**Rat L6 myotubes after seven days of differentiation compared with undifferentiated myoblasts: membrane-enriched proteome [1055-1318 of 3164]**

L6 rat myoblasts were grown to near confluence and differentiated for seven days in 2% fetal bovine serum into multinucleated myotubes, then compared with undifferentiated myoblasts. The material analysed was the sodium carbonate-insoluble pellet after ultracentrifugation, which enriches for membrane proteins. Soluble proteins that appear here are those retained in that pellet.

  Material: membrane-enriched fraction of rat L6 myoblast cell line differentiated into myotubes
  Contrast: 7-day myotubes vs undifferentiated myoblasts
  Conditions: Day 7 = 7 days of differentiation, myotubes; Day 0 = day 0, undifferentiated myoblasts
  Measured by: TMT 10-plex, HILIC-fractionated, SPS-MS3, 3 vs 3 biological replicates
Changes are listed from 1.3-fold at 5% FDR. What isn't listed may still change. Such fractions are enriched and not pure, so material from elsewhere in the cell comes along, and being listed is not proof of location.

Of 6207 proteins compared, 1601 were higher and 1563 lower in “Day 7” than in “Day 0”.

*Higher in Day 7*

| Symbol | Accession | Protein | Fold | Same direction in | q |
| --- | --- | --- | --- | --- | --- |
| Trappc6b | D3ZES2 | Protein Trappc6b | 1.9× | 3/3 | 0.006 |
| Dynll2 | Q78P75 | Dynein light chain 2, cytoplasmic | 1.9× | 3/3 | 0.0006 |
| Ptges3 | B2GV92 | Isoform of P83868, Prostaglandin E synthase 3 | 1.9× | 3/3 | 0.0001 |
| Acaa2 | G3V9U2 | Isoform of P13437, 3-ketoacyl-CoA thiolase, mitochondrial | 1.9× | 3/3 | 0.0007 |
| Trak1 | D4ACC5 | Protein Trak1 | 1.9× | 3/3 | 0.0009 |
| Anxa7 | Q6IRJ7 | Annexin | 1.9× | 3/3 | 9e-05 |
| Ak2 | P29410 | Adenylate kinase 2, mitochondrial | 1.9× | 2/2 | 0.02 |
| Psmd4 | O88321 | Antisecretory factor | 1.9× | 3/3 | 0.0002 |
| Auh | F1LU71 | Methylglutaconyl-CoA hydratase, mitochondrial | 1.9× | 3/3 | 0.0006 |
| Rragc | Q0D2L6 | Protein Rragc | 1.9× | 3/3 | 0.006 |
| Arvcf | B4F7F3 | Splicing regulator ARVCF | 1.9× | 3/3 | 0.0005 |
| Mpst | P97532 | 3-mercaptopyruvate sulfurtransferase | 1.9× | 3/3 | 0.0008 |
| Nudt19 | Q6AYD9 | Acyl-coenzyme A diphosphatase NUDT19 | 1.9× | 3/3 | 0.005 |
| Usp13 | D3ZDI9 | Protein Usp13 | 1.9× | 3/3 | 0.0002 |
| Cacna2d1 | A0A0G2K7E5 | Isoform of P54290, Voltage-dependent calcium channel subunit alpha-2/delta-1 | 1.9× | 3/3 | 4e-05 |
| Fmc1 | Q4G012 | Protein FMC1 homolog | 1.9× | 3/3 | 0.0008 |
| Aplp2 | M0RDX2 | Isoform of P15943, Amyloid-like protein 2 | 1.9× | 3/3 | 8e-05 |
| Prdx3 | G3V7I0 | Isoform of Q9Z0V6, Peroxiredoxin 3 | 1.9× | 3/3 | 0.0003 |
| Eif2b5 | Q64350 | Translation initiation factor eIF2B subunit epsilon | 1.9× | 3/3 | 0.0001 |
| Fam136a | B0BN94 | Protein FAM136A | 1.9× | 2/2 | 0.005 |
| Cryl1 | Q811X6 | Lambda-crystallin homolog | 1.9× | 3/3 | 0.0002 |
| Itsn1 | Q9WVE9 | Intersectin-1 | 1.9× | 3/3 | 0.0003 |
| Hnrnph1 | A0A0G2JTG7 | Isoform of Q8VHV7, Heterogeneous nuclear ribonucleoprotein H | 1.9× | 3/3 | 0.0001 |
| Pafah1b1 | P63004 | Platelet-activating factor acetylhydrolase IB subunit alpha | 1.9× | 3/3 | 0.0003 |
| Npepl1 | D4A3E2 | Aminopeptidase-like 1 (Predicted) | 1.9× | 3/3 | 0.001 |
| Micos10 | B2RYW8 | MICOS complex subunit Mic10 | 1.9× | 3/3 | 0.0003 |
| Idh3a | F1LNF7 | Isoform of Q99NA5, Isocitrate dehydrogenase | 1.9× | 3/3 | 7e-05 |
| Vps33a | A0A0G2K5N1 | Isoform of Q63615, Vacuolar protein sorting-associated protein 33A | 1.9× | 3/3 | 0.0006 |
| Slu7 | B0BNL0 | Isoform of Q80ZG5, Pre-mRNA-splicing factor SLU7 | 1.9× | 3/3 | 0.001 |
| Vdac1 | Q9Z2L0 | Non-selective voltage-gated ion channel VDAC1 | 1.9× | 3/3 | 4e-05 |
| Dab2ip | A0A0G2JTF2 | Isoform of Q6P730, Disabled homolog 2-interacting protein | 1.9× | 3/3 | 0.002 |
| Pxn | Q1EG89 | Isoform of Q66H76, Myocardial ischemic preconditioning associated protein 7 | 1.9× | 3/3 | 0.0004 |
| Palm2 | A0A096MIZ1 | Protein Palm2 | 1.9× | 3/3 | 5e-05 |
| Steap3 | A0A0H2UI26 | Isoform of Q5RKL5, Metalloreductase STEAP3 | 1.9× | 3/3 | 6e-05 |
| Ttc5 | Q5BK48 | Tetratricopeptide repeat protein 5 | 1.9× | 2/2 | 0.04 |
| Baiap2l1 | Q3KR97 | BAR/IMD domain-containing adapter protein 2-like 1 | 1.9× | 3/3 | 8e-05 |
| Anxa11 | Q5XI77 | Annexin | 1.9× | 3/3 | 9e-05 |
| Acadsb | A0A0A0MY00 | Isoform of P70584, Short/branched chain-specific acyl-CoA dehydrogenase, mitochondrial | 1.8× | 3/3 | 0.0001 |
| Adipor1 | G3V6I6 | Adiponectin receptor 1, isoform CRA_a | 1.8× | 3/3 | 0.001 |
| Chn1 | P30337 | N-chimaerin | 1.8× | 2/2 | 0.03 |
| Tsen2 | Q5M954 | tRNA-splicing endonuclease subunit Sen2 | 1.8× | 3/3 | 0.003 |
| Pacsin2 | Q9QY17 | Protein kinase C and casein kinase substrate in neurons 2 protein | 1.8× | 3/3 | 0.0006 |
| Exosc3 | D3ZT51 | Protein Exosc3 | 1.8× | 3/3 | 0.001 |
| Akap11 | D3ZS99 | Isoform of Q62924, A-kinase anchor protein 11 | 1.8× | 3/3 | 0.003 |
| Flcn | Q76JQ2 | Folliculin | 1.8× | 2/2 | 0.02 |
| Galm | Q66HG4 | Galactose mutarotase | 1.8× | 2/2 | 0.02 |
| Trim25 | D4A9N5 | Protein Trim25 | 1.8× | 3/3 | 0.0002 |
| Aldh4a1 | A0A0G2JUT5 | Isoform of Q9Z0R7, Delta-1-pyrroline-5-carboxylate dehydrogenase, mitochondrial | 1.8× | 3/3 | 0.002 |
| Rcc2 | F1LVV4 | Protein Rcc2 | 1.8× | 3/3 | 0.0002 |
| Rmdn1 | A0A0G2K167 | Isoform of Q4G069, Regulator of microtubule dynamics protein 1 | 1.8× | 3/3 | 0.0009 |
| Lgals1 | P11762 | Galectin-1 | 1.8× | 3/3 | 5e-05 |
| Lsm8 | B2RZB6 | LSM8 homolog, U6 small nuclear RNA associated (S. cerevisiae) | 1.8× | 3/3 | 0.001 |
| Iscu | B2RZ79 | Iron-sulfur cluster scaffold homolog (E. coli) | 1.8× | 3/3 | 0.002 |
| Hspa4 | O88600 | Heat shock 70 kDa protein 4 | 1.8× | 3/3 | 7e-05 |
| Usp28 | D3ZJ96 | Ubiquitin carboxyl-terminal hydrolase 28 | 1.8× | 3/3 | 0.0002 |
| Emg1 | D3ZDS4 | EMG1 nucleolar protein homolog (S. cerevisiae) (Predicted), isoform CRA_b | 1.8× | 3/3 | 0.006 |
| Dctn2 | A0A0G2JUC7 | Isoform of Q6AYH5, Dynactin subunit 2 | 1.8× | 3/3 | 0.0001 |
| Esd | B0BNE5 | S-formylglutathione hydrolase | 1.8× | 3/3 | 0.0001 |
| Rapsn | A0A0G2K9X2 | Protein Rapsn | 1.8× | 3/3 | 0.0005 |
| Nbr1 | F1LSE5 | Isoform of Q501R9, Neighbor of Brca1 gene 1, isoform CRA_a | 1.8× | 3/3 | 0.0003 |
| Aco2 | Q9ER34 | Aconitate hydratase, mitochondrial | 1.8× | 3/3 | 5e-05 |
| Hadhb | Q60587 | Trifunctional enzyme subunit beta, mitochondrial | 1.8× | 3/3 | 0.0001 |
| Eci2 | Q5XIC0 | Enoyl-CoA delta isomerase 2 | 1.8× | 3/3 | 0.002 |
| Echdc1 | Q6AYG5 | Ethylmalonyl-CoA decarboxylase | 1.8× | 3/3 | 0.0008 |
| Fam206a | D4AE08 | Protein Fam206a | 1.8× | 2/2 | 0.02 |
| Siae | A0A0A0MY22 | Isoform of P82450, Sialate O-acetylesterase | 1.8× | 3/3 | 0.001 |
| Zng1 | Q99MB4 | Zinc-regulated GTPase metalloprotein activator 1 | 1.8× | 3/3 | 0.002 |
| Tubb6 | Q4QQV0 | Protein Tubb6 | 1.8× | 3/3 | 0.0001 |
| Dnaja4 | Q4QR73 | DnaJ (Hsp40) homolog, subfamily A, member 4 | 1.8× | 3/3 | 0.002 |
| Pecr | A0A0G2JVG4 | Isoform of Q9WVK3, Peroxisomal trans-2-enoyl-CoA reductase | 1.8× | 3/3 | 0.004 |
| Prkaa1 | P54645 | 5'-AMP-activated protein kinase catalytic subunit alpha-1 | 1.8× | 3/3 | 0.0001 |
| Dopey2 | A0A0G2JXD9 | Protein Dopey2 | 1.8× | 3/3 | 0.001 |
| Nudt3 | Q566C7 | Diphosphoinositol polyphosphate phosphohydrolase 1 | 1.8× | 3/3 | 0.02 |
| Plekho2 | D3Z9K4 | Protein Plekho2 | 1.8× | 3/3 | 0.005 |
| Pnkp | A0A0G2JUH4 | Protein Pnkp | 1.8× | 3/3 | 0.003 |
| Adsl | D3ZW08 | Adenylosuccinate lyase | 1.8× | 3/3 | 0.001 |
| Uckl1 | D3ZYQ8 | Uridine kinase | 1.8× | 3/3 | 0.0003 |
| Hadha | Q64428 | Trifunctional enzyme subunit alpha, mitochondrial | 1.8× | 3/3 | 5e-05 |
| Dmpk | D3ZYV4 | Protein Dmpk | 1.8× | 3/3 | 0.001 |
| Dlat | P08461 | Dihydrolipoyllysine-residue acetyltransferase component of pyruvate dehydrogenase complex, mitochondrial | 1.8× | 3/3 | 5e-05 |
| Nampt | Q80Z29 | Nicotinamide phosphoribosyltransferase | 1.8× | 3/3 | 9e-05 |
| Slc25a42 | B1H271 | Isoform of P0C546, Mitochondrial coenzyme A transporter SLC25A42 | 1.8× | 3/3 | 0.001 |
| Sntb1 | D3ZWC6 | Protein Sntb1 | 1.8× | 3/3 | 0.0001 |
| Fbxl4 | B1WBR8 | F-box and leucine-rich repeat protein 4 (Predicted), isoform CRA_c | 1.8× | 3/3 | 0.0007 |
| Mtrr | Q498R1 | Methionine synthase reductase | 1.8× | 3/3 | 0.01 |
| Aldh9a1 | A0A0G2JSI1 | Isoform of Q9JLJ3, 4-trimethylaminobutyraldehyde dehydrogenase | 1.8× | 3/3 | 7e-05 |
| LOC499770 | A0A0G2QC59 | Protein LOC499770 | 1.8× | 2/2 | 0.01 |
| Atp5d | G3V7Y3 | Isoform of P35434, ATP synthase subunit delta, mitochondrial | 1.8× | 3/3 | 0.001 |
| Hspb1 | G3V913 | Isoform of P42930, Heat shock 27kDa protein 1 | 1.8× | 3/3 | 8e-05 |
| Ube2d3 | F1LYM2 | Isoform of P61078, Ubiquitin-conjugating enzyme E2 D3 | 1.8× | 3/3 | 0.007 |
| Leo1 | Q641X2 | RNA polymerase-associated protein LEO1 | 1.8× | 3/3 | 0.001 |
| Uvrag | D3ZKE1 | Protein Uvrag | 1.8× | 3/3 | 0.0006 |
| Snf8 | Q5RK19 | Vacuolar-sorting protein SNF8 | 1.8× | 3/3 | 0.001 |
| Stard7 | A0A0G2JWY8 | Protein Stard7 | 1.8× | 3/3 | 0.002 |
| Nars2 | A0A0G2K7D7 | Protein Nars2 | 1.8× | 3/3 | 0.0002 |
| Ctsa | Q6AYS3 | Protective protein for beta-galactosidase | 1.8× | 3/3 | 0.0001 |
| Lims1 | C0KUC6 | LIM and senescent cell antigen-like domains 1 isoform E | 1.8× | 3/3 | 0.0006 |
| Igf2bp2 | D3ZWZ6 | Protein Igf2bp2 | 1.8× | 3/3 | 0.0008 |
| Ppil4 | D4AEG3 | Protein Ppil4 | 1.8× | 3/3 | 0.0009 |
| Pitx2 | Q9R0W1 | Pituitary homeobox 2 | 1.8× | 3/3 | 0.0006 |
| Ttll12 | D4A1Q9 | Protein Ttll12 | 1.8× | 3/3 | 9e-05 |
| Coro7 | A0A0G2K9F9 | Isoform of O35828, Coronin | 1.8× | 3/3 | 0.001 |
| Mios | D3Z9C0 | Protein Mios | 1.8× | 2/2 | 0.02 |
| Gstp1 | P04906 | Glutathione S-transferase P | 1.8× | 3/3 | 9e-05 |
| Echs1 | P14604 | Enoyl-CoA hydratase, mitochondrial | 1.8× | 3/3 | 0.0003 |
| Pdp1 | A0A0G2QC17 | Isoform of O88483, Protein phosphatase 2C, magnesium dependent, catalytic subunit, isoform CRA_a | 1.8× | 3/3 | 0.002 |
| Eef1e1 | B2RYN3 | Eukaryotic translation elongation factor 1 epsilon 1 | 1.8× | 3/3 | 0.0004 |
| Gpr155 | D3ZWM3 | G protein-coupled receptor 155 (Predicted), isoform CRA_a | 1.8× | 3/3 | 0.009 |
| Uhrf1bp1 | D3ZMR2 | Protein Uhrf1bp1 | 1.8× | 3/3 | 0.002 |
| Crip2 | P36201 | Cysteine-rich protein 2 | 1.8× | 3/3 | 0.003 |
| Hint3 | F1M9G8 | Isoform of Q8K3P7, Histidine triad nucleotide-binding protein 3 | 1.8× | 3/3 | 0.0009 |
| Psmd10 | Q9Z2X3 | 26S proteasome non-ATPase regulatory subunit 10 | 1.8× | 3/3 | 0.003 |
| Atp5pf | P21571 | ATP synthase peripheral stalk subunit F6, mitochondrial | 1.8× | 3/3 | 0.004 |
| Tarsl2 | Q5XI17 | Protein Tarsl2 | 1.8× | 3/3 | 0.003 |
| Csk | P32577 | Tyrosine-protein kinase CSK | 1.8× | 3/3 | 0.001 |
| Pcmt1 | P22062 | Protein-L-isoaspartate(D-aspartate) O-methyltransferase | 1.8× | 3/3 | 0.0003 |
| Apeh | G3V9E4 | Isoform of P13676, Acylamino-acid-releasing enzyme | 1.8× | 3/3 | 0.0002 |
| Man2c1 | Q5M9I2 | Isoform of P21139, Alpha-mannosidase | 1.8× | 3/3 | 0.001 |
| Rnpep | G3V6V1 | Isoform of O09175, Aminopeptidase B | 1.8× | 3/3 | 0.0001 |
| Mthfs | Q5M9F6 | 5-formyltetrahydrofolate cyclo-ligase | 1.8× | 2/2 | 0.02 |
| RGD1310712 | D4AC97 | Protein RGD1310712 | 1.8× | 3/3 | 0.01 |
| Ube2v2 | A0A0G2JU07 | Isoform of Q7M767, Ubiquitin-conjugating enzyme E2 variant 2 | 1.8× | 3/3 | 0.001 |
| Eef1a1 | P62630 | Elongation factor 1-alpha 1 | 1.8× | 3/3 | 6e-05 |
| Ldha | B5DEN4 | Isoform of P04642, L-lactate dehydrogenase | 1.8× | 3/3 | 7e-05 |
| Ppid | Q6DGG0 | Peptidyl-prolyl cis-trans isomerase D | 1.8× | 3/3 | 0.0002 |
| Psmd14 | Q4V8E2 | Proteasome (Prosome, macropain) 26S subunit, non-ATPase, 14 | 1.8× | 3/3 | 0.0008 |
| Esf1 | Q76MT4 | ESF1 homolog | 1.8× | 2/2 | 0.01 |
| Akt1s1 | D3ZH75 | AKT1 substrate 1 (Proline-rich) (Predicted), isoform CRA_d | 1.8× | 3/3 | 0.008 |
| Anxa4 | Q5U362 | Isoform of P55260, Annexin | 1.8× | 3/3 | 0.0002 |
| Sema6c | Q9WTL3 | Semaphorin-6C | 1.8× | 3/3 | 0.02 |
| Cavin1 | P85125 | Caveolae-associated protein 1 | 1.8× | 2/2 | 0.01 |
| Oplah | P97608 | 5-oxoprolinase | 1.8× | 3/3 | 0.0003 |

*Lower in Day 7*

| Gene | Accession | Protein name | Fold | Same direction in | q |
| --- | --- | --- | --- | --- | --- |
| Lmnb1 | G3V7U4 | Isoform of P70615, Lamin-B1 | 2× | 3/3 | 3e-05 |
| Abcd3 | F1LR38 | Isoform of P16970, ATP-binding cassette sub-family D member 3 | 2× | 3/3 | 4e-05 |
| Sdf4 | A0A0G2JSR9 | Isoform of Q91ZS3, 45 kDa calcium-binding protein | 2× | 3/3 | 0.001 |
| Ppan | Q5FVQ2 | Peter pan homolog (Drosophila) | 2× | 3/3 | 0.0002 |
| Ephb2 | A0A0G2JY48 | Receptor protein-tyrosine kinase | 2× | 3/3 | 3e-05 |
| Ormdl2 | D4A2I4 | ORM1-like 2 (S. cerevisiae) (Predicted), isoform CRA_a | 2× | 3/3 | 0.0008 |
| Mr1 | A0A0H2UHB9 | Isoform of O19477, MHC class I-like sequence (Mapped) | 2× | 2/2 | 0.02 |
| Slc31a1 | Q9JK41 | High affinity copper uptake protein 1 | 1.9× | 3/3 | 0.0001 |
| Cdkal1 | F1LV76 | Protein Cdkal1 | 1.9× | 3/3 | 0.0004 |
| Dnajb14 | A0A0G2JTM9 | Protein Dnajb14 | 1.9× | 3/3 | 8e-05 |
| Igfbp4 | P21744 | Insulin-like growth factor-binding protein 4 | 1.9× | 3/3 | 0.0007 |
| Fam174a | A0A0G2K5Z9 | Isoform of Q5FVQ7, Membrane protein FAM174A | 1.9× | 3/3 | 0.007 |
| Tmem104 | D3ZU40 | Protein Tmem104 | 1.9× | 3/3 | 0.003 |
| RGD1562114 | D4AAG2 | Protein RGD1562114 | 1.9× | 3/3 | 0.007 |
| Mybbp1a | O35821 | Myb-binding protein 1A | 1.9× | 3/3 | 6e-05 |
| Plp2 | Q6P742 | Proteolipid protein 2 | 1.9× | 3/3 | 3e-05 |
| Skp1 | A0A0G2K4X8 | Isoform of Q6PEC4, S-phase kinase-associated protein 1 | 1.9× | 3/3 | 0.0006 |
| Ext1 | G3V901 | Protein Ext1 | 1.9× | 3/3 | 0.0001 |
| Anln | D4A0V6 | Protein Anln | 1.9× | 3/3 | 0.002 |
| Dcakd | Q6AY55 | Dephospho-CoA kinase domain-containing protein | 1.9× | 3/3 | 0.0002 |
| Ccdc167 | D3ZGM5 | Protein Ccdc167 | 1.9× | 3/3 | 0.0003 |
| LOC100912478 | D3ZM03 | Vacuolar ATPase assembly integral membrane protein Vma21 | 1.9× | 3/3 | 0.0009 |
| Ptpn1 | P20417 | Tyrosine-protein phosphatase non-receptor type 1 | 1.9× | 3/3 | 4e-05 |
| RGD1305350 | D3ZLT7 | Protein RGD1305350 | 1.9× | 3/3 | 0.0001 |
| B3gnt1 | D3ZHA1 | Protein B3gnt1 | 1.9× | 3/3 | 0.0002 |
| Fam234b | D3ZWJ9 | Protein FAM234B | 1.9× | 3/3 | 7e-05 |
| Chd3 | F1LPP8 | Protein Chd3 | 1.9× | 3/3 | 0.0001 |
| Pdlim5 | Q62920 | PDZ and LIM domain protein 5 | 1.9× | 3/3 | 0.0001 |
| Os9 | Q5RKH6 | Protein OS-9 | 1.9× | 3/3 | 7e-05 |
| Smim7 | B0BN70 | Small integral membrane protein 7 | 1.9× | 3/3 | 0.0006 |
| Erlin2 | B5DEH2 | Erlin-2 | 1.9× | 3/3 | 8e-05 |
| Ftsj3 | Q5RJT2 | pre-rRNA 2'-O-ribose RNA methyltransferase FTSJ3 | 1.9× | 3/3 | 0.0004 |
| Glt8d1 | Q7TP03 | Isoform of Q6AYF6, Da2-24 | 1.9× | 3/3 | 0.0002 |
| St6galnac4 | Q6ZXZ0 | Alpha-2,6-sialyltransferase ST6GalNAc IV | 1.9× | 3/3 | 0.0005 |
| Rrp1 | Q5M9F3 | Protein Rrp1 | 1.9× | 3/3 | 0.0007 |
| Sec22b | Q4KM74 | Vesicle-trafficking protein SEC22b | 1.9× | 3/3 | 3e-05 |
| Tmtc3 | D3ZUJ8 | Protein Tmtc3 | 1.9× | 3/3 | 4e-05 |
| Ephb3 | D3ZH39 | Eph receptor B3 (Predicted) | 1.9× | 3/3 | 4e-05 |
| Tmx2 | Q5XIK2 | Thioredoxin-related transmembrane protein 2 | 1.9× | 3/3 | 9e-05 |
| Hist2h3c2 | D3ZJ08 | Histone H3 | 1.9× | 3/3 | 0.0001 |
| Arfrp1 | Q63055 | ADP-ribosylation factor-related protein 1 | 1.9× | 3/3 | 0.0001 |
| Slc2a13 | Q921A2 | Proton myo-inositol cotransporter | 1.9× | 3/3 | 0.0003 |
| Fstl1 | F8WG88 | Isoform of Q62632, Follistatin-related protein 1 | 1.9× | 3/3 | 0.001 |
| Mme | P07861 | Neprilysin | 1.9× | 3/3 | 0.0004 |
| Ptprg | F1LP13 | Protein-tyrosine-phosphatase | 1.9× | 3/3 | 0.002 |
| Mki67 | D4A0Y6 | Protein Mki67 | 1.9× | 3/3 | 0.001 |
| Alkbh1 | D3Z8W2 | Protein Alkbh1 | 1.9× | 3/3 | 0.002 |
| Tmem263 | B2RZ08 | Protein Tmem263 | 1.9× | 3/3 | 0.002 |
| Dhrs1 | Q6AXY8 | Dehydrogenase/reductase (SDR family) member 1 | 1.9× | 3/3 | 7e-05 |
| Spcs3 | D3ZF12 | Isoform of Q568Z4, Signal peptidase complex subunit 3 | 1.9× | 3/3 | 0.0006 |
| Tkt | P50137 | Transketolase | 1.9× | 3/3 | 5e-05 |
| Mrpl12 | D3ZXF9 | Protein Mrpl12 | 1.9× | 3/3 | 0.004 |
| Mcl1 | Q9Z1P3 | Induced myeloid leukemia cell differentiation protein Mcl-1 homolog | 1.9× | 3/3 | 0.0003 |
| Ssr4 | Q07984 | Translocon-associated protein subunit delta | 1.9× | 3/3 | 0.0001 |
| Cd200 | P04218 | OX-2 membrane glycoprotein | 1.9× | 3/3 | 7e-05 |
| Pgm2l1 | D3Z955 | Protein Pgm2l1 | 1.9× | 3/3 | 0.006 |
| Cad | D4A8A0 | DNA fragmentation factor subunit beta | 1.9× | 3/3 | 7e-05 |
| Unc5b | F1LNE2 | Isoform of O08722, Netrin receptor UNC5B | 1.9× | 3/3 | 0.0003 |
| Bok | Q792S6 | Bcl-2-related ovarian killer protein | 1.9× | 3/3 | 0.0005 |
| Srsf5 | Q09167 | Serine/arginine-rich splicing factor 5 | 1.9× | 3/3 | 0.001 |
| Yipf1 | Q6P6G5 | Protein YIPF1 | 1.9× | 2/2 | 0.02 |
| Cyr61 | Q66HT5 | Isoform of Q9ES72, Cysteine rich protein 61 | 1.9× | 3/3 | 0.0002 |
| Ddost | F1LM69 | Isoform of Q641Y0, Dolichyl-diphosphooligosaccharide--protein glycosyltransferase 48 kDa subunit | 1.9× | 3/3 | 8e-05 |
| Pitpnb | D3ZCD4 | Isoform of P53812, Phosphatidylinositol transfer protein beta isoform | 1.9× | 3/3 | 5e-05 |
| Prkdc | D3ZTN0 | Protein Prkdc | 1.9× | 3/3 | 0.0003 |
| Fam8a1 | D4ACR7 | Protein Fam8a1 | 1.9× | 3/3 | 0.0003 |
| Tmem87a | D4A017 | Protein Tmem87a | 1.9× | 3/3 | 8e-05 |
| Rin2 | D4A6C4 | Protein Rin2 | 1.9× | 2/2 | 0.02 |
| Ptprm | F1LPJ1 | Protein-tyrosine-phosphatase | 1.9× | 3/3 | 0.0003 |
| Mmp2 | P33436 | 72 kDa type IV collagenase | 1.9× | 3/3 | 0.0002 |
| Pkd1 | F1MAD3 | Protein Pkd1 | 1.9× | 3/3 | 0.003 |
| Bet1 | Q62896 | BET1 homolog | 1.9× | 3/3 | 0.0003 |
| Gnptg | B0BNH1 | Gnptg protein | 1.9× | 3/3 | 0.001 |
| Sema4c | D4A9J3 | Protein Sema4c | 1.9× | 3/3 | 0.0002 |
| Mxra8 | A0A0G2KB26 | Isoform of Q5XI43, Limitrin, isoform CRA_b | 1.9× | 3/3 | 7e-05 |
| Gemin8 | Q6AY77 | Gem (Nuclear organelle) associated protein 8 | 1.9× | 3/3 | 0.004 |
| Sqle | P52020 | Squalene monooxygenase | 1.9× | 3/3 | 0.0004 |
| Rps9 | P29314 | Small ribosomal subunit protein uS4 | 1.9× | 3/3 | 4e-05 |
| Qpctl | B5DFI7 | Glutaminyl-peptide cyclotransferase-like | 1.9× | 3/3 | 0.001 |
| Ptdss1 | A0A0G2K2U0 | Isoform of Q5PQL5, Phosphatidylserine synthase 1 | 1.9× | 3/3 | 0.0002 |
| Sec11a | P42667 | Signal peptidase complex catalytic subunit SEC11A | 1.9× | 3/3 | 9e-05 |
| Emp3 | Q9QYW5 | Epithelial membrane protein 3 | 1.9× | 3/3 | 0.0004 |
| Bbc3 | Q80ZG6 | Bcl-2-binding component 3 | 1.9× | 3/3 | 0.001 |
| Efemp2 | A0A0G2K2R5 | Protein Efemp2 | 1.9× | 3/3 | 0.002 |
| Wasf2 | A0A0G2K5T9 | Protein Wasf2 | 1.9× | 3/3 | 0.001 |
| Ahctf1 | A0A0G2K160 | Protein Ahctf1 | 1.9× | 3/3 | 0.0001 |
| Fcgrt | P13599 | IgG receptor FcRn large subunit p51 | 1.9× | 3/3 | 6e-05 |
| Rap1b | Q62636 | Ras-related protein Rap-1b | 1.9× | 3/3 | 6e-05 |
| Ugdh | G3V6C4 | Isoform of O70199, UDP-glucose 6-dehydrogenase | 1.9× | 3/3 | 0.0002 |
| Magt1 | A0A0G2K5G6 | Isoform of O35777, Magnesium transporter protein 1 | 1.8× | 3/3 | 0.0002 |
| Twf1 | Q5RJR2 | Twinfilin-1 | 1.8× | 3/3 | 0.0004 |
| Stard3 | Q5U2T5 | Protein Stard3 | 1.8× | 3/3 | 0.0001 |
| Nckap1 | P55161 | Nck-associated protein 1 | 1.8× | 3/3 | 8e-05 |
| Pkd2 | D4A5F1 | Protein Pkd2 | 1.8× | 3/3 | 7e-05 |
| Adam17 | G3V711 | Isoform of Q9Z1K9, A disintegrin and metalloproteinase domain 17 (Tumor necrosis factor, alpha, converting enzyme), isoform CRA_a | 1.8× | 3/3 | 0.0001 |
| Luc7l | G3V9R0 | LUC7-like (S. cerevisiae), isoform CRA_b | 1.8× | 2/2 | 0.02 |
| Ubiad1 | D3ZG27 | UbiA prenyltransferase domain-containing protein 1 | 1.8× | 3/3 | 0.0009 |
| Tmem108 | F1M8M1 | Protein Tmem108 | 1.8× | 3/3 | 0.003 |
| Parp16 | Q6TUD5 | Isoform of Q5U2Q4, Poly | 1.8× | 3/3 | 0.001 |
| Ckap2 | D3ZPD0 | Protein Ckap2 | 1.8× | 3/3 | 0.004 |
| Riox1 | D3ZU57 | Ribosomal oxygenase 1 | 1.8× | 3/3 | 7e-05 |
| Ewsr1 | A0A0G2JWK8 | Protein Ewsr1 | 1.8× | 3/3 | 0.0003 |
| Znf574 | Q504L7 | Zinc finger protein 574 | 1.8× | 2/2 | 0.006 |
| Hmgb2 | P52925 | High mobility group protein B2 | 1.8× | 3/3 | 0.0003 |
| Ssr1 | Q4V7D1 | Isoform of Q7TPJ0, Signal sequence receptor, alpha | 1.8× | 3/3 | 0.0001 |
| Adss | D4AEP0 | Adenylosuccinate synthetase isozyme 2 | 1.8× | 3/3 | 0.0003 |
| Rpn2 | P25235 | Dolichyl-diphosphooligosaccharide--protein glycosyltransferase subunit 2 | 1.8× | 3/3 | 5e-05 |
| Rhoa | P61589 | Transforming protein RhoA | 1.8× | 3/3 | 0.0001 |
| Cnnm3 | D4ACK7 | Protein Cnnm3 | 1.8× | 3/3 | 7e-05 |
| Lpcat1 | Q1HAQ0 | Lysophosphatidylcholine acyltransferase 1 | 1.8× | 3/3 | 0.0002 |
| Hpcal1 | P62749 | Hippocalcin-like protein 1 | 1.8× | 3/3 | 7e-05 |
| Morf4l2 | Q6QI89 | Mortality factor 4-like protein 2 | 1.8× | 3/3 | 0.003 |
| Rab27a | P23640 | Ras-related protein Rab-27A | 1.8× | 3/3 | 0.0002 |
| Ykt6 | Q5EGY4 | Synaptobrevin homolog YKT6 | 1.8× | 3/3 | 0.0002 |
| Abhd13 | D4A1B6 | Protein Abhd13 | 1.8× | 3/3 | 0.0002 |
| Eml4 | A0A0G2K2Z0 | Protein Eml4 | 1.8× | 3/3 | 0.02 |
| Fam219a | D4AAI7 | Protein Fam219a | 1.8× | 3/3 | 0.0006 |
| Smim14 | Q498C7 | Small integral membrane protein 14 | 1.8× | 3/3 | 0.0009 |
| Tctn2 | Q3B7D3 | Tectonic-2 | 1.8× | 3/3 | 0.001 |
| Zmpste24 | D4A5K6 | Protein Zmpste24 | 1.8× | 3/3 | 7e-05 |
| Tmem67 | F1M947 | Isoform of P0C152, Meckelin | 1.8× | 3/3 | 0.0004 |
| Lman1 | A0A0G2JXC1 | Isoform of Q62902, Protein ERGIC-53 | 1.8× | 3/3 | 0.0001 |
| Fkrp | Q4KLJ4 | Fukutin related protein | 1.8× | 3/3 | 0.002 |
| Slc1a4 | Q76GL9 | Amino acid transporter | 1.8× | 3/3 | 0.0003 |
| RGD1562310 | D3ZTN6 | Protein RGD1562310 | 1.8× | 3/3 | 0.004 |
| Suco | A0A0G2KAG1 | Isoform of Q710E6, SUN domain-containing ossification factor | 1.8× | 3/3 | 0.0006 |
| Ppic | Q6AYQ9 | Peptidyl-prolyl cis-trans isomerase | 1.8× | 3/3 | 0.001 |
| Ncapg | D3ZD72 | Protein Ncapg | 1.8× | 3/3 | 0.0002 |
| Serpine1 | P20961 | Plasminogen activator inhibitor 1 | 1.8× | 3/3 | 0.0006 |
| Fasn | P12785 | Fatty acid synthase | 1.8× | 3/3 | 4e-05 |
| Slc2a3 | A0A0G2JVB0 | Isoform of Q07647, Solute carrier family 2, facilitated glucose transporter member 3 | 1.8× | 3/3 | 5e-05 |
| Atad2 | D3ZJD2 | Protein Atad2 | 1.8× | 3/3 | 0.001 |